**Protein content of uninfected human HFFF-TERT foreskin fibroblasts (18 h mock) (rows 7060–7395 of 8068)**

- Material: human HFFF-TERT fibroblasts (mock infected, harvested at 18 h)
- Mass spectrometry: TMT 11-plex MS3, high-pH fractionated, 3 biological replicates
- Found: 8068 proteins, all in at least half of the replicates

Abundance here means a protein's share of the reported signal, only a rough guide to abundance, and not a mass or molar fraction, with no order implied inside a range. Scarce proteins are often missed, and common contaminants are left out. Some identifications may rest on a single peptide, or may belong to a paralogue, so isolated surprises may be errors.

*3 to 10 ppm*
- ABHD2 – Monoacylglycerol lipase ABHD2
- ABHD4 – (Lyso)-N-acylphosphatidylethanolamine lipase
- ABHD6 – Monoacylglycerol lipase ABHD6
- ABRACL – Costars family protein ABRACL
- ACSL5 – Long-chain-fatty-acid--CoA ligase 5
- ADAM15 – Disintegrin and metalloproteinase domain-containing protein 15
- ADAMTSL1 – ADAMTS-like protein 1
- ADAMTSL4 – ADAMTS-like protein 4
- AFAP1L1 – Actin filament-associated protein 1-like 1
- AHRR – Aryl hydrocarbon receptor repressor
- ALMS1 – Centrosome-associated protein ALMS1
- AMIGO2 – Amphoterin-induced protein 2
- AMZ2 – Archaemetzincin-2
- ANKRD12 – Ankyrin repeat domain-containing protein 12
- ANKRD13D – Ankyrin repeat domain-containing protein 13D
- AP1AR – AP-1 complex-associated regulatory protein
- APBA2 – Amyloid-beta A4 precursor protein-binding family A member 2
- APPBP2 – Amyloid protein-binding protein 2
- APTX – Aprataxin
- ARL6IP1 – ADP-ribosylation factor-like protein 6-interacting protein 1
- ARV1 – Protein ARV1
- ASB9 – Ankyrin repeat and SOCS box protein 9
- ASXL3 – Putative Polycomb group protein ASXL3
- ATR – Serine/threonine-protein kinase ATR
- ATXN7 – Ataxin-7
- BDNF – Neurotrophic factor BDNF precursor form
- BEND3 – BEN domain-containing protein 3
- BTBD10 – BTB/POZ domain-containing protein 10
- C14orf119 – Uncharacterized protein C14orf119
- C1orf122 – Uncharacterized protein C1orf122
- C6orf89 – Bombesin receptor-activated protein C6orf89
- CA12 – Carbonic anhydrase 12
- CACNB2 – Voltage-dependent L-type calcium channel subunit beta-2
- CAPS – Calcyphosin
- CCDC82 – Coiled-coil domain-containing protein 82
- CCDC92 – Coiled-coil domain-containing protein 92
- CCDC97 – Coiled-coil domain-containing protein 97
- CCM2 – Cerebral cavernous malformations 2 protein
- CD320 – CD320 antigen
- CDAN1 – Codanin-1
- CDC25B – M-phase inducer phosphatase 2
- CDK2AP1 – Cyclin-dependent kinase 2-associated protein 1
- CDK5RAP1 – Mitochondrial tRNA methylthiotransferase CDK5RAP1
- CDKN2AIPNL – CDKN2AIP N-terminal-like protein
- CENATAC – Centrosomal AT-AC splicing factor
- CENPN – Centromere protein N
- CENPQ – Centromere protein Q
- CEP112 – Centrosomal protein of 112 kDa
- CEP162 – Centrosomal protein of 162 kDa
- CEP76 – Centrosomal protein of 76 kDa
- CFAP20 – Cilia- and flagella-associated protein 20
- CHAC2 – Glutathione-specific gamma-glutamylcyclotransferase 2
- CHN1 – N-chimaerin
- CHRAC1 – Chromatin accessibility complex protein 1
- CLIP4 – CAP-Gly domain-containing linker protein 4
- CLOCK – Circadian locomoter output cycles protein kaput
- CLUAP1 – Clusterin-associated protein 1
- CNTROB – Centrobin
- COA1 – Cytochrome c oxidase assembly factor 1 homolog
- COQ7 – NADPH-dependent 3-demethoxyubiquinone 3-hydroxylase, mitochondrial
- CORIN – Atrial natriuretic peptide-converting enzyme
- COX20 – Cytochrome c oxidase assembly protein COX20, mitochondrial
- CPT1C – Palmitoyl thioesterase CPT1C
- CRY2 – Cryptochrome-2
- CSNK1G1 – Casein kinase I isoform gamma-1
- CTU1 – Cytoplasmic tRNA 2-thiolation protein 1
- DCAF15 – DDB1- and CUL4-associated factor 15
- DENND6A – Protein DENND6A
- DEPDC7 – DEP domain-containing protein 7
- DERL1 – Derlin-1
- DGKD – Diacylglycerol kinase delta
- DGKQ – Diacylglycerol kinase theta
- DGUOK – Deoxyguanosine kinase, mitochondrial
- DNAAF2 – Protein kintoun
- DNAJC15 – DnaJ homolog subfamily C member 15
- DNAJC24 – DnaJ homolog subfamily C member 24
- DNLZ – DNL-type zinc finger protein
- DOP1A – Protein DOP1A
- DTX2 – Probable E3 ubiquitin-protein ligase DTX2
- DYM – Dymeclin
- E4F1 – Transcription factor E4F1
- EDIL3 – EGF-like repeat and discoidin I-like domain-containing protein 3
- EEF2KMT – Protein-lysine N-methyltransferase EEF2KMT
- ERCC8 – DNA excision repair protein ERCC-8
- ERRFI1 – ERBB receptor feedback inhibitor 1
- ETNK1 – Ethanolamine kinase 1
- EXOC3L4 – Exocyst complex component 3-like protein 4
- FAM167A – Protein FAM167A
- FAM168B – Myelin-associated neurite-outgrowth inhibitor
- FBXL17 – F-box/LRR-repeat protein 17
- FBXO44 – F-box only protein 44
- FBXO45 – F-box/SPRY domain-containing protein 1
- FGD6 – FYVE, RhoGEF and PH domain-containing protein 6
- FOSB – Protein FosB
- FOXC1 – Forkhead box protein C1
- FUCA1 – Tissue alpha-L-fucosidase
- FYN – Tyrosine-protein kinase Fyn
- GALT – Galactose-1-phosphate uridylyltransferase
- GATAD1 – GATA zinc finger domain-containing protein 1
- GJC1 – Gap junction gamma-1 protein
- GLRX2 – Glutaredoxin-2, mitochondrial
- GPBP1L1 – Vasculin-like protein 1
- GRPEL2 – GrpE protein homolog 2, mitochondrial
- GTF3A – Transcription factor IIIA
- HDDC3 – Guanosine-3',5'-bis(diphosphate) 3'-pyrophosphohydrolase MESH1
- ICMT – Protein-S-isoprenylcysteine O-methyltransferase
- IFFO2 – Intermediate filament family orphan 2
- IFIH1 – Interferon-induced helicase C domain-containing protein 1
- IFT43 – Intraflagellar transport protein 43 homolog
- IFT56 – Intraflagellar transport protein 56
- IFT88 – Intraflagellar transport protein 88 homolog
- IGFBP5 – Insulin-like growth factor-binding protein 5
- IL18 – Interleukin-18
- IP6K2 – Inositol hexakisphosphate kinase 2
- IRAK3 – Interleukin-1 receptor-associated kinase 3
- ITPK1 – Inositol-tetrakisphosphate 1-kinase
- ITPRIPL2 – Inositol 1,4,5-trisphosphate receptor-interacting protein-like 2
- KANSL2 – KAT8 regulatory NSL complex subunit 2
- KAT6B – Histone acetyltransferase KAT6B
- KATNIP – Katanin-interacting protein
- KCTD1 – BTB/POZ domain-containing protein KCTD1
- KIAA0232 – Uncharacterized protein KIAA0232
- KIF5C – Kinesin heavy chain isoform 5C
- KLHL20 – Kelch-like protein 20
- KMT2E – Inactive histone-lysine N-methyltransferase 2E
- L2HGDH – L-2-hydroxyglutarate dehydrogenase, mitochondrial
- L3MBTL2 – Lethal(3)malignant brain tumor-like protein 2
- LACC1 – Purine nucleoside phosphorylase LACC1
- LIN52 – Protein lin-52 homolog
- LNX2 – Ligand of Numb protein X 2
- LRP12 – Low-density lipoprotein receptor-related protein 12
- LRP1B – Low-density lipoprotein receptor-related protein 1B
- LRRC15 – Leucine-rich repeat-containing protein 15
- LYRM7 – Complex III assembly factor LYRM7
- MACIR – Macrophage immunometabolism regulator
- MAF1 – Repressor of RNA polymerase III transcription MAF1 homolog
- MAMLD1 – Mastermind-like domain-containing protein 1
- MAP3K1 – Mitogen-activated protein kinase kinase kinase 1
- MAP3K5 – Mitogen-activated protein kinase kinase kinase 5
- MAPT – Microtubule-associated protein tau
- MBIP – MAP3K12-binding inhibitory protein 1
- MBOAT2 – Membrane-bound glycerophospholipid O-acyltransferase 2
- MBTPS2 – Membrane-bound transcription factor site-2 protease
- MDM1 – Nuclear protein MDM1
- MED19 – Mediator of RNA polymerase II transcription subunit 19
- MED26 – Mediator of RNA polymerase II transcription subunit 26
- MEST – Mesoderm-specific transcript homolog protein
- METTL25 – Probable methyltransferase-like protein 25
- MFSD4B – Sodium-dependent glucose transporter 1
- MGAT5 – Alpha-1,6-mannosylglycoprotein 6-beta-N-acetylglucosaminyltransferase A
- MGP – Matrix Gla protein
- MGRN1 – E3 ubiquitin-protein ligase MGRN1
- MIGA2 – Mitoguardin 2
- MIS18A – Protein Mis18-alpha
- MLX – Max-like protein X
- MND1 – Meiotic nuclear division protein 1 homolog
- MNT – Max-binding protein MNT
- MOCS1 – Molybdenum cofactor biosynthesis protein 1
- MPLKIP – M-phase-specific PLK1-interacting protein
- MPV17 – Mitochondrial inner membrane protein Mpv17
- MRAS – Ras-related protein M-Ras
- MRPS18C – Small ribosomal subunit protein bS18m
- MRPS2 – Small ribosomal subunit protein uS2m
- MSANTD2 – Myb/SANT-like DNA-binding domain-containing protein 2
- MSANTD4 – Myb/SANT-like DNA-binding domain-containing protein 4
- MSMO1 – Methylsterol monooxygenase 1
- MT-CO1 – Cytochrome c oxidase subunit 1
- MTCL3 – Microtubule cross-linking factor 3
- MTERF3 – Transcription termination factor 3, mitochondrial
- MTF2 – Metal-response element-binding transcription factor 2
- MTHFSD – Methenyltetrahydrofolate synthase domain-containing protein
- MUS81 – Structure-specific endonuclease subunit MUS81
- MYBL1 – Myb-related protein A
- MYO7A – Unconventional myosin-VIIa
- NAA38 – N-alpha-acetyltransferase 38, NatC auxiliary subunit
- NAALADL2 – Inactive N-acetylated-alpha-linked acidic dipeptidase-like protein 2
- NACAD – NAC-alpha domain-containing protein 1
- NAF1 – H/ACA ribonucleoprotein complex non-core subunit NAF1
- NAT9 – Alpha/beta-tubulin-N-acetyltransferase 9
- NDUFAF5 – Arginine-hydroxylase NDUFAF5, mitochondrial
- NEIL2 – Endonuclease 8-like 2
- NFE2L2 – Nuclear factor erythroid 2-related factor 2
- NLRP10 – NACHT, LRR and PYD domains-containing protein 10
- NMRAL1 – NmrA-like family domain-containing protein 1
- NOL4L – Nucleolar protein 4-like
- NOPCHAP1 – NOP protein chaperone 1
- NRBP2 – Nuclear receptor-binding protein 2
- NUDT18 – 8-oxo-dGDP phosphatase NUDT18
- NUDT19 – Acyl-coenzyme A diphosphatase NUDT19
- NUS1 – Dehydrodolichyl diphosphate synthase complex subunit NUS1
- OMA1 – Metalloendopeptidase OMA1, mitochondrial
- ORC6 – Origin recognition complex subunit 6
- OSTC – Oligosaccharyltransferase complex subunit OSTC
- P4HA3 – Prolyl 4-hydroxylase subunit alpha-3
- PAK5 – Serine/threonine-protein kinase PAK 5
- PARL – Presenilin-associated rhomboid-like protein, mitochondrial
- PARS2 – Probable proline--tRNA ligase, mitochondrial
- PBX1 – Pre-B-cell leukemia transcription factor 1
- PCDHB8 – Protocadherin beta-8
- PCDHGB5 – Protocadherin gamma-B5
- PCGF5 – Polycomb group RING finger protein 5
- PDE8A – High affinity cAMP-specific and IBMX-insensitive 3',5'-cyclic phosphodiesterase 8A
- PEX12 – Peroxisome assembly protein 12
- PEX13 – Peroxisomal membrane protein PEX13
- PHC1 – Polyhomeotic-like protein 1
- PHF8 – Histone lysine demethylase PHF8
- PIGO – GPI ethanolamine phosphate transferase 3, catalytic subunit
- PIGU – GPI-anchor transamidase component PIGU
- PITPNM2 – Membrane-associated phosphatidylinositol transfer protein 2
- PLAC9 – Placenta-specific protein 9
- PLEKHB2 – Pleckstrin homology domain-containing family B member 2
- POC1A – POC1 centriolar protein homolog A
- POLR2F – DNA-directed RNA polymerases I, II, and III subunit RPABC2
- PPP1R12B – Protein phosphatase 1 regulatory subunit 12B
- PPP1R3D – Protein phosphatase 1 regulatory subunit 3D
- PRIMPOL – DNA-directed primase/polymerase protein
- PRKAA2 – 5'-AMP-activated protein kinase catalytic subunit alpha-2
- PROSER1 – Proline and serine-rich protein 1
- PROSER3 – Proline and serine-rich protein 3
- PRR14L – Protein PRR14L
- PRR3 – Proline-rich protein 3
- PRRT3 – Proline-rich transmembrane protein 3
- PSEN2 – Presenilin-2
- PSMC3IP – Homologous-pairing protein 2 homolog
- PSMG4 – Proteasome assembly chaperone 4
- PTBP2 – Polypyrimidine tract-binding protein 2
- PTGIS – Prostacyclin synthase
- PXDC1 – PX domain-containing protein 1
- PYGO1 – Pygopus homolog 1
- RANGRF – Ran guanine nucleotide release factor
- RCCD1 – RCC1 domain-containing protein 1
- RFFL – E3 ubiquitin-protein ligase rififylin
- RFK – Riboflavin kinase
- RFXAP – Regulatory factor X-associated protein
- RGS12 – Regulator of G-protein signaling 12
- RGS20 – Regulator of G-protein signaling 20
- RHPN2 – Rhophilin-2
- RIC1 – Guanine nucleotide exchange factor subunit RIC1
- RNF139 – E3 ubiquitin-protein ligase RNF139
- RNF168 – E3 ubiquitin-protein ligase RNF168
- RNF216 – E3 ubiquitin-protein ligase RNF216
- RPGRIP1L – Protein fantom
- RPS6KB2 – Ribosomal protein S6 kinase beta-2
- RTTN – Rotatin
- RUSC1 – AP-4 complex accessory subunit RUSC1
- SALL1 – Sal-like protein 1
- SAMD8 – Sphingomyelin synthase-related protein 1
- SASS6 – Spindle assembly abnormal protein 6 homolog
- SCAP – Sterol regulatory element-binding protein cleavage-activating protein
- SDHC – Succinate dehydrogenase cytochrome b560 subunit, mitochondrial
- SFXN4 – Sideroflexin-4
- SGIP1 – SH3-containing GRB2-like protein 3-interacting protein 1
- SIRT3 – NAD-dependent protein deacetylase sirtuin-3, mitochondrial
- SLC25A25 – Mitochondrial adenyl nucleotide antiporter SLC25A25
- SLC25A46 – Mitochondrial outer membrane protein SLC25A46
- SLC26A2 – Sulfate transporter
- SLC30A6 – Zinc transporter 6
- SLC37A4 – Glucose-6-phosphate exchanger SLC37A4
- SLC5A6 – Sodium-dependent multivitamin transporter
- SLC7A2 – Cationic amino acid transporter 2
- SMC1B – Structural maintenance of chromosomes protein 1B
- SMIM12 – Small integral membrane protein 12
- SPRED1 – Sprouty-related, EVH1 domain-containing protein 1
- SREBF2 – Sterol regulatory element-binding protein 2
- SRF – Serum response factor
- SSPN – Sarcospan
- ST3GAL1 – CMP-N-acetylneuraminate-beta-galactosamide-alpha-2,3-sialyltransferase 1
- STARD3 – StAR-related lipid transfer protein 3
- STK32C – Serine/threonine-protein kinase 32C
- STYX – Serine/threonine/tyrosine-interacting protein
- SULT1A3 – Sulfotransferase 1A3
- SVBP – Small vasohibin-binding protein
- SYT11 – Synaptotagmin-11
- TAF12 – Transcription initiation factor TFIID subunit 12
- TBC1D25 – TBC1 domain family member 25
- TBC1D9 – TBC1 domain family member 9
- TBX5 – T-box transcription factor TBX5
- TCF7L1 – Transcription factor 7-like 1
- TCP11L2 – T-complex protein 11-like protein 2
- TENM3 – Teneurin-3
- TEX9 – Testis-expressed protein 9
- TIMELESS – Protein timeless homolog
- TM7SF3 – Transmembrane 7 superfamily member 3
- TMEM106A – Transmembrane protein 106A
- TMEM143 – Transmembrane protein 143
- TMEM63A – Mechanosensitive cation channel TMEM63A
- TMEM65 – Transmembrane protein 65
- TMEM67 – Meckelin
- TNRC6C – Trinucleotide repeat-containing gene 6C protein
- TOX2 – TOX high mobility group box family member 2
- TPPP3 – Tubulin polymerization-promoting protein family member 3
- TRAF3IP2 – E3 ubiquitin ligase TRAF3IP2
- TRAK1 – Trafficking kinesin-binding protein 1
- TRAPPC2 – Trafficking protein particle complex subunit 2
- TRNAU1AP – tRNA selenocysteine 1-associated protein 1
- TRUB2 – Pseudouridylate synthase TRUB2, mitochondrial
- TSPAN31 – Tetraspanin-31
- TSPAN9 – Tetraspanin-9
- TSTD2 – Thiosulfate sulfurtransferase/rhodanese-like domain-containing protein 2
- TTC7A – Tetratricopeptide repeat protein 7A
- UBALD1 – UBA-like domain-containing protein 1
- UBE2B – Ubiquitin-conjugating enzyme E2 B
- UBE2J2 – Ubiquitin-conjugating enzyme E2 J2
- USF1 – Upstream stimulatory factor 1
- USP12 – Ubiquitin carboxyl-terminal hydrolase 12
- USP30 – Ubiquitin carboxyl-terminal hydrolase 30
- VAMP4 – Vesicle-associated membrane protein 4
- VHL – von Hippel-Lindau disease tumor suppressor
- VMA22 – Vacuolar ATPase assembly protein VMA22
- VMP1 – Vacuole membrane protein 1
- VWA5A – von Willebrand factor A domain-containing protein 5A
- WDCP – WD repeat and coiled-coil-containing protein
- WDFY2 – WD repeat and FYVE domain-containing protein 2
- WDR24 – GATOR2 complex protein WDR24
- WHR1 – Winged helix repair factor 1
- WNT2B – Protein Wnt-2b
- YIF1B – Protein YIF1B
- YIPF1 – Protein YIPF1
- YJU2B – Probable splicing factor YJU2B
- ZC3H3 – Zinc finger CCCH domain-containing protein 3
- ZCRB1 – Zinc finger CCHC-type and RNA-binding motif-containing protein 1
- ZDHHC17 – Palmitoyltransferase ZDHHC17
- ZFP64 – Zinc finger protein 64
- ZFPM2 – Zinc finger protein ZFPM2
- ZHX2 – Zinc fingers and homeoboxes protein 2
- ZMAT3 – Zinc finger matrin-type protein 3
- ZMYM1 – Zinc finger MYM-type protein 1
- ZNF131 – Zinc finger protein 131
- ZNF16 – Zinc finger protein 16
- ZNF264 – Zinc finger protein 264
- ZNF407 – Zinc finger protein 407
- ZNF417 – Zinc finger protein 417
- ZNF48 – Zinc finger protein 48
- ZNF689 – Zinc finger protein 689
- ZNF865 – Zinc finger protein 865
- ZNRF2 – E3 ubiquitin-protein ligase ZNRF2